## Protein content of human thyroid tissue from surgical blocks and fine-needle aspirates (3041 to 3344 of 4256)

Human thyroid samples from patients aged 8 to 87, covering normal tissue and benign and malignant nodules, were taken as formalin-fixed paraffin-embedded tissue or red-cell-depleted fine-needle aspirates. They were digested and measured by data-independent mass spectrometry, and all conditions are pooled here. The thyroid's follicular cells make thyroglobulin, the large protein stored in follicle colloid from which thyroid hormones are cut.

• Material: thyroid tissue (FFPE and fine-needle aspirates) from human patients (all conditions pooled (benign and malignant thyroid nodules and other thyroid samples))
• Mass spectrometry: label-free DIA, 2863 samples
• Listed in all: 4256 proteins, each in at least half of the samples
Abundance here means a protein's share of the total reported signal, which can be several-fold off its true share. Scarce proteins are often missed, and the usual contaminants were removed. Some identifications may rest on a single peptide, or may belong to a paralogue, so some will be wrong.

| rank | gene name | protein name | share (ppm) | found in |
| --- | --- | --- | --- | --- |
| 3041 | ARGLU1 | Arginine and glutamate-rich protein 1 | 17 | 1680/2863 |
| 3042 | CRNKL1 | Crooked neck-like protein 1 | 17 | 2660/2863 |
| 3043 | FAAH | Fatty-acid amide hydrolase 1 | 17 | 2083/2863 |
| 3044 | TMX2 | Thioredoxin-related transmembrane protein 2 | 17 | 2112/2863 |
| 3045 | ME1 | NADP-dependent malic enzyme | 17 | 1750/2863 |
| 3046 | CYP20A1 | Cytochrome P450 20A1 | 16 | 2696/2863 |
| 3047 | MRPL9 | Large ribosomal subunit protein bL9m | 16 | 2399/2863 |
| 3048 | TOMM34 | Mitochondrial import receptor subunit TOM34 | 16 | 2402/2863 |
| 3049 | MRPS21 | Small ribosomal subunit protein bS21m | 16 | 2355/2863 |
| 3050 | MYO5B | Unconventional myosin-Vb | 16 | 2142/2863 |
| 3051 | RP2 | Protein XRP2 | 16 | 2701/2863 |
| 3052 | SCLY | Selenocysteine lyase | 16 | 2261/2863 |
| 3053 | AIMP2 | Aminoacyl tRNA synthase complex-interacting multifunctional protein 2 | 16 | 2302/2863 |
| 3054 | ABCF2 | ATP-binding cassette sub-family F member 2 | 16 | 2514/2863 |
| 3055 | PKN1 | Serine/threonine-protein kinase N1 | 16 | 2612/2863 |
| 3056 | MMP14 | Matrix metalloproteinase-14 | 16 | 1981/2863 |
| 3057 | MCEE | Methylmalonyl-CoA epimerase, mitochondrial | 16 | 2231/2863 |
| 3058 | SYNPO | Synaptopodin | 16 | 2072/2863 |
| 3059 | IGBP1 | Immunoglobulin-binding protein 1 | 16 | 2275/2863 |
| 3060 | SNAP29 | Synaptosomal-associated protein 29 | 16 | 2279/2863 |
| 3061 | NUP214 | Nuclear pore complex protein Nup214 | 16 | 2352/2863 |
| 3062 | BNIP1 | Vesicle transport protein SEC20 | 16 | 2067/2863 |
| 3063 | PALS2 | Protein PALS2 | 16 | 1817/2863 |
| 3064 | ATP8A1 | Phospholipid-transporting ATPase IA | 16 | 2242/2863 |
| 3065 | ACSL4 | Long-chain-fatty-acid--CoA ligase 4 | 16 | 2351/2863 |
| 3066 | RASIP1 | Ras-interacting protein 1 | 16 | 2449/2863 |
| 3067 | LIG3 | DNA ligase 3 | 16 | 2659/2863 |
| 3068 | SLC27A4 | Long-chain fatty acid transport protein 4 | 16 | 2325/2863 |
| 3069 | PDK1 | [Pyruvate dehydrogenase (acetyl-transferring)] kinase isozyme 1, mitochondrial | 16 | 2234/2863 |
| 3070 | UBQLN2 | Ubiquilin-2 | 16 | 2451/2863 |
| 3071 | MRPL27 | Large ribosomal subunit protein bL27m | 16 | 2585/2863 |
| 3072 | PPOX | Protoporphyrinogen oxidase | 16 | 2332/2863 |
| 3073 | PXN | Paxillin | 16 | 2549/2863 |
| 3074 | PPM1B | Protein phosphatase 1B | 16 | 2274/2863 |
| 3075 | NELFB | Negative elongation factor B | 16 | 2177/2863 |
| 3076 | MSH6 | DNA mismatch repair protein Msh6 | 16 | 2287/2863 |
| 3077 | TAB1 | TGF-beta-activated kinase 1 and MAP3K7-binding protein 1 | 16 | 1786/2863 |
| 3078 | RAB29 | Ras-related protein Rab-7L1 | 16 | 2209/2863 |
| 3079 | ERAP2 | Endoplasmic reticulum aminopeptidase 2 | 16 | 1790/2863 |
| 3080 | SPINT1 | Kunitz-type protease inhibitor 1 | 16 | 2223/2863 |
| 3081 | NUDCD2 | NudC domain-containing protein 2 | 16 | 1935/2863 |
| 3082 | CD5L | CD5 antigen-like | 16 | 1576/2863 |
| 3083 | MFF | Mitochondrial fission factor | 16 | 2367/2863 |
| 3084 | ACP6 | Lysophosphatidic acid phosphatase type 6 | 16 | 1637/2863 |
| 3085 | FMR1 | Fragile X messenger ribonucleoprotein 1 | 16 | 2604/2863 |
| 3086 | PURB | Transcriptional regulator protein Pur-beta | 16 | 2330/2863 |
| 3087 | MTM1 | Myotubularin | 16 | 2457/2863 |
| 3088 | GOLGA5 | Golgin subfamily A member 5 | 16 | 2345/2863 |
| 3089 | MTHFD1L | Monofunctional C1-tetrahydrofolate synthase, mitochondrial | 16 | 1842/2863 |
| 3090 | HTT | Huntingtin | 16 | 2510/2863 |
| 3091 | SEC24B | Protein transport protein Sec24B | 16 | 2579/2863 |
| 3092 | UBE2O | (E3-independent) E2 ubiquitin-conjugating enzyme | 16 | 2473/2863 |
| 3093 | DENND10 | DENN domain-containing protein 10 | 16 | 2290/2863 |
| 3094 | SHOC2 | Leucine-rich repeat protein SHOC-2 | 16 | 2571/2863 |
| 3095 | DUOX2 | Dual oxidase 2 | 16 | 2025/2863 |
| 3096 | FMNL1 | Formin-like protein 1 | 16 | 2151/2863 |
| 3097 | MRPS27 | Small ribosomal subunit protein mS27 | 16 | 2335/2863 |
| 3098 | HLA-DPB1 | HLA class II histocompatibility antigen, DP beta 1 chain | 16 | 1626/2863 |
| 3099 | RILPL1 | RILP-like protein 1 | 16 | 2036/2863 |
| 3100 | EIF2B1 | Translation initiation factor eIF2B subunit alpha | 15 | 2424/2863 |
| 3101 | GRK2 | Beta-adrenergic receptor kinase 1 | 15 | 2375/2863 |
| 3102 | CLPTM1 | Putative lipid scramblase CLPTM1 | 15 | 2147/2863 |
| 3103 | NAT10 | RNA cytidine acetyltransferase | 15 | 2465/2863 |
| 3104 | ABI3 | ABI gene family member 3 | 15 | 2038/2863 |
| 3105 | GADD45GIP1 | Large ribosomal subunit protein mL64 | 15 | 2404/2863 |
| 3106 | DNAJC9 | DnaJ homolog subfamily C member 9 | 15 | 2188/2863 |
| 3107 | ARVCF | Splicing regulator ARVCF | 15 | 2301/2863 |
| 3108 | MTOR | Serine/threonine-protein kinase mTOR | 15 | 2559/2863 |
| 3109 | RIMOC1 | RAB7A-interacting MON1-CCZ1 complex subunit 1 | 15 | 1706/2863 |
| 3110 | WNK1 | Serine/threonine-protein kinase WNK1 | 15 | 2279/2863 |
| 3111 | WASHC3 | WASH complex subunit 3 | 15 | 2218/2863 |
| 3112 | ALG12 | Dol-P-Man:Man(7)GlcNAc(2)-PP-Dol alpha-1,6-mannosyltransferase | 15 | 1979/2863 |
| 3113 | ISG15 | Ubiquitin-like protein ISG15 | 15 | 1819/2863 |
| 3114 | SUPV3L1 | ATP-dependent RNA helicase SUPV3L1, mitochondrial | 15 | 2301/2863 |
| 3115 | NDUFB5 | NADH dehydrogenase [ubiquinone] 1 beta subcomplex subunit 5, mitochondrial | 15 | 1686/2863 |
| 3116 | STRN | Striatin | 15 | 2261/2863 |
| 3117 | NDRG2 | Protein NDRG2 | 15 | 2216/2863 |
| 3118 | GMFG | Glia maturation factor gamma | 15 | 2077/2863 |
| 3119 | SBF1 | Myotubularin-related protein 5 | 15 | 2480/2863 |
| 3120 | CHKB | Choline/ethanolamine kinase | 15 | 1958/2863 |
| 3121 | ZC3H15 | Zinc finger CCCH domain-containing protein 15 | 15 | 2279/2863 |
| 3122 | CFL2 | Cofilin-2 | 15 | 1818/2863 |
| 3123 | MARK2 | Serine/threonine-protein kinase MARK2 | 15 | 2324/2863 |
| 3124 | BAIAP2 | BAR/IMD domain-containing adapter protein 2 | 15 | 2516/2863 |
| 3125 | MIOS | GATOR2 complex protein MIOS | 15 | 2456/2863 |
| 3126 | RPIA | Ribose-5-phosphate isomerase | 15 | 2093/2863 |
| 3127 | CAMK1 | Calcium/calmodulin-dependent protein kinase type 1 | 15 | 2534/2863 |
| 3128 | BCL7C | B-cell CLL/lymphoma 7 protein family member C | 15 | 1794/2863 |
| 3129 | ERLEC1 | Endoplasmic reticulum lectin 1 | 15 | 2503/2863 |
| 3130 | MMS19 | MMS19 nucleotide excision repair protein homolog | 15 | 2371/2863 |
| 3131 | DDX50 | ATP-dependent RNA helicase DDX50 | 15 | 2338/2863 |
| 3132 | RBMXL1 | RNA binding motif protein, X-linked-like-1 | 15 | 2520/2863 |
| 3133 | RER1 | Protein RER1 | 15 | 2358/2863 |
| 3134 | PVR | Poliovirus receptor | 15 | 1653/2863 |
| 3135 | ARHGEF17 | Rho guanine nucleotide exchange factor 17 | 15 | 2300/2863 |
| 3136 | COMMD3 | COMM domain-containing protein 3 | 15 | 2522/2863 |
| 3137 | AAAS | Aladin | 15 | 2067/2863 |
| 3138 | NFKB2 | Nuclear factor NF-kappa-B p100 subunit | 15 | 2115/2863 |
| 3139 | SYNE3 | Nesprin-3 | 15 | 2313/2863 |
| 3140 | FOXK1 | Forkhead box protein K1 | 15 | 2390/2863 |
| 3141 | CYRIA | CYFIP-related Rac1 interactor A | 15 | 2668/2863 |
| 3142 | RABL3 | Rab-like protein 3 | 15 | 1926/2863 |
| 3143 | CLIC6 | Chloride intracellular channel protein 6 | 15 | 2239/2863 |
| 3144 | APOOL | MICOS complex subunit MIC27 | 15 | 1932/2863 |
| 3145 | MAP1A | Microtubule-associated protein 1A | 15 | 1994/2863 |
| 3146 | NFYC | Nuclear transcription factor Y subunit gamma | 15 | 2399/2863 |
| 3147 | AMY1B | Alpha-amylase 1B | 15 | 2257/2863 |
| 3148 | PIGK | GPI-anchor transamidase | 15 | 2182/2863 |
| 3149 | MICOS13 | MICOS complex subunit MIC13 | 15 | 1864/2863 |
| 3150 | COL4A5 | Collagen alpha-5(IV) chain | 15 | 1488/2863 |
| 3151 | CPSF2 | Cleavage and polyadenylation specificity factor subunit 2 | 15 | 2364/2863 |
| 3152 | FNDC1 | Fibronectin type III domain-containing protein 1 | 15 | 1908/2863 |
| 3153 | RTF1 | RNA polymerase-associated protein RTF1 homolog | 15 | 2254/2863 |
| 3154 | NBAS | NBAS subunit of NRZ tethering complex | 15 | 2520/2863 |
| 3155 | EXOC6 | Exocyst complex component 6 | 15 | 1993/2863 |
| 3156 | EEFSEC | Selenocysteine-specific elongation factor | 15 | 2577/2863 |
| 3157 | PDCD11 | Protein RRP5 homolog | 15 | 2194/2863 |
| 3158 | ACYP2 | Acylphosphatase-2 | 15 | 2229/2863 |
| 3159 | PPIL4 | Peptidyl-prolyl cis-trans isomerase-like 4 | 15 | 2009/2863 |
| 3160 | MRPS31 | Small ribosomal subunit protein mS31 | 15 | 2319/2863 |
| 3161 | XRCC1 | DNA repair protein XRCC1 | 15 | 2457/2863 |
| 3162 | CLPTM1L | Lipid scramblase CLPTM1L | 15 | 2308/2863 |
| 3163 | MEMO1 | Protein MEMO1 | 15 | 2262/2863 |
| 3164 | RNASEH2C | Ribonuclease H2 subunit C | 15 | 2081/2863 |
| 3165 | NELFA | Negative elongation factor A | 15 | 2150/2863 |
| 3166 | ENSA | Alpha-endosulfine | 15 | 2077/2863 |
| 3167 | AUP1 | Lipid droplet-regulating VLDL assembly factor AUP1 | 15 | 2131/2863 |
| 3168 | GLTP | Glycolipid transfer protein | 15 | 2492/2863 |
| 3169 | WDR44 | WD repeat-containing protein 44 | 15 | 2659/2863 |
| 3170 | MAPK13 | Mitogen-activated protein kinase 13 | 15 | 2266/2863 |
| 3171 | EIF2B2 | Translation initiation factor eIF2B subunit beta | 15 | 2465/2863 |
| 3172 | USP8 | Ubiquitin carboxyl-terminal hydrolase 8 | 15 | 2136/2863 |
| 3173 | BLOC1S3 | Biogenesis of lysosome-related organelles complex 1 subunit 3 | 15 | 2424/2863 |
| 3174 | ZNF638 | Zinc finger protein 638 | 15 | 2182/2863 |
| 3175 | GTF3C2 | General transcription factor 3C polypeptide 2 | 15 | 2347/2863 |
| 3176 | SREK1 | Splicing regulatory glutamine/lysine-rich protein 1 | 15 | 1786/2863 |
| 3177 | ARFGEF1 | Brefeldin A-inhibited guanine nucleotide-exchange protein 1 | 15 | 2337/2863 |
| 3178 | FKBP15 | FK506-binding protein 15 | 15 | 2615/2863 |
| 3179 | ATP6AP2 | Renin receptor | 15 | 2200/2863 |
| 3180 | ASPSCR1 | Tether containing UBX domain for GLUT4 | 14 | 1962/2863 |
| 3181 | PTPRS | Receptor-type tyrosine-protein phosphatase S | 14 | 2287/2863 |
| 3182 | MRPS18B | Small ribosomal subunit protein mS40 | 14 | 2536/2863 |
| 3183 | MAP2K1 | Dual specificity mitogen-activated protein kinase kinase 1 | 14 | 2305/2863 |
| 3184 | CIB1 | Calcium and integrin-binding protein 1 | 14 | 2495/2863 |
| 3185 | SRP54 | Signal recognition particle subunit SRP54 | 14 | 2171/2863 |
| 3186 | SNF8 | Vacuolar-sorting protein SNF8 | 14 | 2384/2863 |
| 3187 | HAAO | 3-hydroxyanthranilate 3,4-dioxygenase | 14 | 2094/2863 |
| 3188 | TNFAIP2 | Tumor necrosis factor alpha-induced protein 2 | 14 | 2245/2863 |
| 3189 | GBP2 | Guanylate-binding protein 2 | 14 | 1892/2863 |
| 3190 | ITCH | E3 ubiquitin-protein ligase Itchy homolog | 14 | 2630/2863 |
| 3191 | CARS2 | Probable cysteine--tRNA ligase, mitochondrial | 14 | 1654/2863 |
| 3192 | TUBAL3 | Tubulin alpha chain-like 3 | 14 | 1692/2863 |
| 3193 | UAP1L1 | UDP-N-acetylhexosamine pyrophosphorylase-like protein 1 | 14 | 2538/2863 |
| 3194 | AGFG1 | Arf-GAP domain and FG repeat-containing protein 1 | 14 | 2078/2863 |
| 3195 | TATDN1 | Deoxyribonuclease TATDN1 | 14 | 2125/2863 |
| 3196 | CBR3 | Carbonyl reductase [NADPH] 3 | 14 | 1536/2863 |
| 3197 | NEMF | Ribosome quality control complex subunit NEMF | 14 | 2251/2863 |
| 3198 | ZRANB2 | Zinc finger Ran-binding domain-containing protein 2 | 14 | 1949/2863 |
| 3199 | SGPL1 | Sphingosine-1-phosphate lyase 1 | 14 | 2409/2863 |
| 3200 | HSPB8 | Heat shock protein beta-8 | 14 | 1477/2863 |
| 3201 | MICAL1 | [F-actin]-monooxygenase MICAL1 | 14 | 2113/2863 |
| 3202 | UBQLN4 | Ubiquilin-4 | 14 | 2135/2863 |
| 3203 | NACC1 | Nucleus accumbens-associated protein 1 | 14 | 2160/2863 |
| 3204 | FTSJ3 | pre-rRNA 2'-O-ribose RNA methyltransferase FTSJ3 | 14 | 1871/2863 |
| 3205 | EPS8L1 | Epidermal growth factor receptor kinase substrate 8-like protein 1 | 14 | 1685/2863 |
| 3206 | KCTD1 | BTB/POZ domain-containing protein KCTD1 | 14 | 2189/2863 |
| 3207 | THOC6 | THO complex subunit 6 | 14 | 2234/2863 |
| 3208 | NRAS | GTPase NRas | 14 | 2454/2863 |
| 3209 | ZMPSTE24 | CAAX prenyl protease 1 homolog | 14 | 2051/2863 |
| 3210 | FAHD1 | Oxaloacetate tautomerase FAHD1, mitochondrial | 14 | 2411/2863 |
| 3211 | INSR | Insulin receptor | 14 | 2179/2863 |
| 3212 | VASN | Vasorin | 14 | 2029/2863 |
| 3213 | NAA50 | N-alpha-acetyltransferase 50 | 14 | 2372/2863 |
| 3214 | H1-1 | Histone H1.1 | 14 | 1611/2863 |
| 3215 | ATOX1 | Copper transport protein ATOX1 | 14 | 1805/2863 |
| 3216 | FCGR3A | Low affinity immunoglobulin gamma Fc region receptor III-A | 14 | 1809/2863 |
| 3217 | PDS5A | Sister chromatid cohesion protein PDS5 homolog A | 14 | 2228/2863 |
| 3218 | IK | Protein Red | 14 | 2421/2863 |
| 3219 | TOMM5 | Mitochondrial import receptor subunit TOM5 homolog | 14 | 1795/2863 |
| 3220 | RBMS1 | RNA-binding motif, single-stranded-interacting protein 1 | 14 | 2565/2863 |
| 3221 | USP47 | Ubiquitin carboxyl-terminal hydrolase 47 | 14 | 2482/2863 |
| 3222 | CLSTN1 | Calsyntenin-1 | 14 | 2001/2863 |
| 3223 | COG7 | Conserved oligomeric Golgi complex subunit 7 | 14 | 2330/2863 |
| 3224 | CWC15 | Spliceosome-associated protein CWC15 homolog | 14 | 1583/2863 |
| 3225 | SHC1 | SHC-transforming protein 1 | 14 | 2376/2863 |
| 3226 | RABGAP1 | Rab GTPase-activating protein 1 | 14 | 1911/2863 |
| 3227 | CDKN2AIP | CDKN2A-interacting protein | 14 | 2195/2863 |
| 3228 | POGLUT1 | Protein O-glucosyltransferase 1 | 14 | 2291/2863 |
| 3229 | COG4 | Conserved oligomeric Golgi complex subunit 4 | 14 | 2260/2863 |
| 3230 | LSM14A | Protein LSM14 homolog A | 14 | 2403/2863 |
| 3231 | ABI3BP | Target of Nesh-SH3 | 14 | 1965/2863 |
| 3232 | LOX | Protein-lysine 6-oxidase | 14 | 1731/2863 |
| 3233 | ESRP1 | Epithelial splicing regulatory protein 1 | 14 | 2230/2863 |
| 3234 | OGDHL | 2-oxoglutarate dehydrogenase-like, mitochondrial | 14 | 1915/2863 |
| 3235 | PPP1R2 | Protein phosphatase inhibitor 2 | 14 | 1543/2863 |
| 3236 | SMYD3 | Histone-lysine N-methyltransferase SMYD3 | 14 | 2589/2863 |
| 3237 | LLGL1 | Lethal(2) giant larvae protein homolog 1 | 14 | 2116/2863 |
| 3238 | PGP | Glycerol-3-phosphate phosphatase | 14 | 2256/2863 |
| 3239 | AKAP9 | A-kinase anchor protein 9 | 14 | 2541/2863 |
| 3240 | HAX1 | HCLS1-associated protein X-1 | 14 | 2414/2863 |
| 3241 | DENND4C | DENN domain-containing protein 4C | 14 | 2008/2863 |
| 3242 | HDHD5 | Haloacid dehalogenase-like hydrolase domain-containing 5 | 14 | 1433/2863 |
| 3243 | GALNT7 | N-acetylgalactosaminyltransferase 7 | 14 | 2021/2863 |
| 3244 | CHMP2B | Charged multivesicular body protein 2b | 14 | 1456/2863 |
| 3245 | SMPD1 | Sphingomyelin phosphodiesterase | 14 | 2276/2863 |
| 3246 | ROCK1 | Rho-associated protein kinase 1 | 14 | 2426/2863 |
| 3247 | ATG7 | Ubiquitin-like modifier-activating enzyme ATG7 | 14 | 2506/2863 |
| 3248 | DLG3 | Disks large homolog 3 | 14 | 2266/2863 |
| 3249 | TIGAR | Fructose-2,6-bisphosphatase TIGAR | 14 | 2037/2863 |
| 3250 | TNPO2 | Transportin-2 | 14 | 2275/2863 |
| 3251 | DIP2B | Disco-interacting protein 2 homolog B | 14 | 2489/2863 |
| 3252 | GDAP1 | Ganglioside-induced differentiation-associated protein 1 | 14 | 2233/2863 |
| 3253 | FTO | Alpha-ketoglutarate-dependent dioxygenase FTO | 14 | 2174/2863 |
| 3254 | NXF1 | Nuclear RNA export factor 1 | 14 | 2366/2863 |
| 3255 | PTBP3 | Polypyrimidine tract-binding protein 3 | 14 | 2205/2863 |
| 3256 | MVD | Diphosphomevalonate decarboxylase | 13 | 1947/2863 |
| 3257 | PPP1R13L | RelA-associated inhibitor | 13 | 2063/2863 |
| 3258 | RAB12 | Ras-related protein Rab-12 | 13 | 2377/2863 |
| 3259 | BORCS6 | BLOC-1-related complex subunit 6 | 13 | 1860/2863 |
| 3260 | OSBPL8 | Oxysterol-binding protein-related protein 8 | 13 | 2274/2863 |
| 3261 | STXBP6 | Syntaxin-binding protein 6 | 13 | 1564/2863 |
| 3262 | AMPD3 | AMP deaminase 3 | 13 | 1690/2863 |
| 3263 | UPP1 | Uridine phosphorylase 1 | 13 | 1687/2863 |
| 3264 | SPARCL1 | SPARC-like protein 1 | 13 | 2081/2863 |
| 3265 | ERBB2 | Receptor tyrosine-protein kinase erbB-2 | 13 | 2133/2863 |
| 3266 | WDR36 | WD repeat-containing protein 36 | 13 | 2418/2863 |
| 3267 | RAB4A | Ras-related protein Rab-4A | 13 | 1589/2863 |
| 3268 | MRPS9 | Small ribosomal subunit protein uS9m | 13 | 2367/2863 |
| 3269 | TRADD | Tumor necrosis factor receptor type 1-associated DEATH domain protein | 13 | 2503/2863 |
| 3270 | COG8 | Conserved oligomeric Golgi complex subunit 8 | 13 | 2458/2863 |
| 3271 | CD248 | Endosialin | 13 | 2295/2863 |
| 3272 | SYVN1 | E3 ubiquitin-protein ligase synoviolin | 13 | 1529/2863 |
| 3273 | MRPS14 | Small ribosomal subunit protein uS14m | 13 | 1979/2863 |
| 3274 | RNF31 | E3 ubiquitin-protein ligase RNF31 | 13 | 2279/2863 |
| 3275 | CYBC1 | Cytochrome b-245 chaperone 1 | 13 | 1914/2863 |
| 3276 | ATP1B3 | Sodium/potassium-transporting ATPase subunit beta-3 | 13 | 1597/2863 |
| 3277 | MRPS7 | Small ribosomal subunit protein uS7m | 13 | 2272/2863 |
| 3278 | DOCK7 | Dedicator of cytokinesis protein 7 | 13 | 2220/2863 |
| 3279 | SMIM20 | Small integral membrane protein 20 | 13 | 2075/2863 |
| 3280 | CDC40 | Pre-mRNA-processing factor 17 | 13 | 2354/2863 |
| 3281 | EML1 | Echinoderm microtubule-associated protein-like 1 | 13 | 2136/2863 |
| 3282 | ENY2 | Transcription and mRNA export factor ENY2 | 13 | 2476/2863 |
| 3283 | MAP7D1 | MAP7 domain-containing protein 1 | 13 | 2115/2863 |
| 3284 | CLCN7 | H(+)/Cl(-) exchange transporter 7 | 13 | 2079/2863 |
| 3285 | GLT8D1 | Glycosyltransferase 8 domain-containing protein 1 | 13 | 2124/2863 |
| 3286 | TCIRG1 | V-type proton ATPase 116 kDa subunit a 3 | 13 | 2435/2863 |
| 3287 | CKMT2 | Creatine kinase S-type, mitochondrial | 13 | 2200/2863 |
| 3288 | CAMK2B | Calcium/calmodulin-dependent protein kinase type II subunit beta | 13 | 2416/2863 |
| 3289 | STRBP | Spermatid perinuclear RNA-binding protein | 13 | 2525/2863 |
| 3290 | RAP1GDS1 | Rap1 GTPase-GDP dissociation stimulator 1 | 13 | 2279/2863 |
| 3291 | MEGF8 | Multiple epidermal growth factor-like domains protein 8 | 13 | 1836/2863 |
| 3292 | DNAJB6 | DnaJ homolog subfamily B member 6 | 13 | 2330/2863 |
| 3293 | IL16 | Pro-interleukin-16 | 13 | 2105/2863 |
| 3294 | SLC35A4 | SLC35A4 upstream open reading frame protein | 13 | 2401/2863 |
| 3295 | GAS6 | Growth arrest-specific protein 6 | 13 | 1976/2863 |
| 3296 | PLCG2 | 1-phosphatidylinositol 4,5-bisphosphate phosphodiesterase gamma-2 | 13 | 2305/2863 |
| 3297 | LSM12 | Protein LSM12 | 13 | 2380/2863 |
| 3298 | CUX1 | Protein CASP | 13 | 2351/2863 |
| 3299 | ZNRF2 | E3 ubiquitin-protein ligase ZNRF2 | 13 | 1704/2863 |
| 3300 | GALNT12 | Polypeptide N-acetylgalactosaminyltransferase 12 | 13 | 1871/2863 |
| 3301 | NRBP1 | Nuclear receptor-binding protein | 13 | 2010/2863 |
| 3302 | SIRT5 | NAD-dependent protein deacylase sirtuin-5, mitochondrial | 13 | 2461/2863 |
| 3303 | CDK9 | Cyclin-dependent kinase 9 | 13 | 1930/2863 |
| 3304 | ATXN10 | Ataxin-10 | 13 | 2053/2863 |
| 3305 | WASHC2A | WASH complex subunit 2A | 13 | 2110/2863 |
| 3306 | NCK2 | Cytoplasmic protein NCK2 | 13 | 1985/2863 |
| 3307 | EMG1 | Ribosomal RNA small subunit methyltransferase NEP1 | 13 | 2095/2863 |
| 3308 | BCR | Breakpoint cluster region protein | 13 | 2577/2863 |
| 3309 | Q6ZSR9 | Uncharacterized protein FLJ45252 | 13 | 1853/2863 |
| 3310 | SYNE1 | Nesprin-1 | 13 | 2130/2863 |
| 3311 | LIPG | Endothelial lipase | 13 | 1828/2863 |
| 3312 | GNPDA2 | Glucosamine-6-phosphate deaminase 2 | 13 | 2061/2863 |
| 3313 | MYO1F | Unconventional myosin-If | 13 | 2057/2863 |
| 3314 | MRTO4 | mRNA turnover protein 4 homolog | 13 | 1611/2863 |
| 3315 | CPXM1 | Probable carboxypeptidase X1 | 13 | 1877/2863 |
| 3316 | ABCB8 | Mitochondrial potassium channel ATP-binding subunit | 13 | 2067/2863 |
| 3317 | CRYZL1 | Quinone oxidoreductase-like protein 1 | 13 | 2275/2863 |
| 3318 | NRF1 | Nuclear respiratory factor 1 | 13 | 2215/2863 |
| 3319 | TIMM8B | Mitochondrial import inner membrane translocase subunit Tim8 B | 13 | 1969/2863 |
| 3320 | LLGL2 | LLGL scribble cell polarity complex component 2 | 13 | 1638/2863 |
| 3321 | MINDY1 | Ubiquitin carboxyl-terminal hydrolase MINDY-1 | 13 | 2243/2863 |
| 3322 | THOC2 | THO complex subunit 2 | 13 | 2208/2863 |
| 3323 | ACTR10 | Actin-related protein 10 | 13 | 2619/2863 |
| 3324 | MOB2 | MOB kinase activator 2 | 13 | 2108/2863 |
| 3325 | MOCS3 | Adenylyltransferase and sulfurtransferase MOCS3 | 13 | 1838/2863 |
| 3326 | NUP58 | Nucleoporin p58/p45 | 13 | 1991/2863 |
| 3327 | GATAD2B | Transcriptional repressor p66-beta | 13 | 2066/2863 |
| 3328 | XPO5 | Exportin-5 | 13 | 2224/2863 |
| 3329 | GTF3C3 | General transcription factor 3C polypeptide 3 | 13 | 2357/2863 |
| 3330 | CHD2 | Chromodomain-helicase-DNA-binding protein 2 | 13 | 2014/2863 |
| 3331 | GTPBP4 | GTP-binding protein 4 | 13 | 2296/2863 |
| 3332 | QPCTL | Glutaminyl-peptide cyclotransferase-like protein | 13 | 1768/2863 |
| 3333 | NOP9 | Nucleolar protein 9 | 13 | 1907/2863 |
| 3334 | SLC27A6 | Long-chain fatty acid transport protein 6 | 13 | 1642/2863 |
| 3335 | SERPINA5 | Plasma serine protease inhibitor | 13 | 2211/2863 |
| 3336 | PRKAB1 | 5'-AMP-activated protein kinase subunit beta-1 | 13 | 2198/2863 |
| 3337 | MBNL2 | Muscleblind-like protein 2 | 13 | 1889/2863 |
| 3338 | GTF3C4 | General transcription factor 3C polypeptide 4 | 13 | 2237/2863 |
| 3339 | CD58 | Lymphocyte function-associated antigen 3 | 13 | 2307/2863 |
| 3340 | CSNK1D | Casein kinase I isoform delta | 13 | 1899/2863 |
| 3341 | ITGAX | Integrin alpha-X | 13 | 1832/2863 |
| 3342 | CPD | Carboxypeptidase D | 12 | 2023/2863 |
| 3343 | SFN | 14-3-3 protein sigma | 12 | 1444/2863 |
| 3344 | C11orf68 | UPF0696 protein C11orf68 | 12 | 2601/2863 |